**XP_005660730.1 – barrier-to-autointegration factor in Sus scrofa**

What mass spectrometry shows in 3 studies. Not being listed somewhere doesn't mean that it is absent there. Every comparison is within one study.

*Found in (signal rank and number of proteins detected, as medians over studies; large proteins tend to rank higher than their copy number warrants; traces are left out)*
- muscle satellite cells	rank 360 of 2700 (1 study)
- skeletal muscle (upper arm)	rank 580 of 1600 (1 study)
- skeletal muscle (thigh)	rank 660 of 1700 (1 study)
- triceps brachii muscle	rank 560 of 950 (1 study)
- skeletal muscle	rank 790 of 1800 (2 studies, 690 to 900)
- heart	rank 1100 of 1700 (1 study)